## EIF1AD (Eukaryotic translation initiation factor 1A domain containing), Chlorocebus sabaeus

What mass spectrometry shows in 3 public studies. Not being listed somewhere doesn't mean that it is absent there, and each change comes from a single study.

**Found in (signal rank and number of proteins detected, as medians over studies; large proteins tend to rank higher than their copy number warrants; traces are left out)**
Vero E6 cells; no. 1500 of 6100 (1 study)
Vero E6 cells (Chlorocebus sabaeus with Severe acute respiratory syndrome coronavirus 2); no. 2000 of 5200 (2 studies, 1400 to 2600)
COS-7 cells; no. 5200 of 7900 (1 study)